## Os07g0549700 – Probable V-type proton ATPase subunit H, Oryza sativa

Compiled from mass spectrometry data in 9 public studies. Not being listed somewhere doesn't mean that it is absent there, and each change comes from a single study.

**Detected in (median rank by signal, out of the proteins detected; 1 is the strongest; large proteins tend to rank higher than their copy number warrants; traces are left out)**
leaf: #950 of 6800 (6 studies, 440 to 5200)
seedling: #800 of 4200 (1 study)
shoot (Oryza sativa with Rhizoctonia solani): #920 of 4300 (1 study)
shoot: #950 of 4300 (1 study)
anther: #620 of 1700 (1 study)
seed: #1600 of 6000 (1 study)
leaf (Oryza sativa with Magnaporthe oryzae): #1200 of 2300 (1 study)

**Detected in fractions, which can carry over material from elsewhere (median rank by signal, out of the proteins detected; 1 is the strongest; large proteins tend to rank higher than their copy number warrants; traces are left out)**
shoot, extracellular vesicles: #360 of 3900 (1 study)
shoot, extracellular vesicles (Oryza sativa with Rhizoctonia solani): #350 of 3300 (1 study)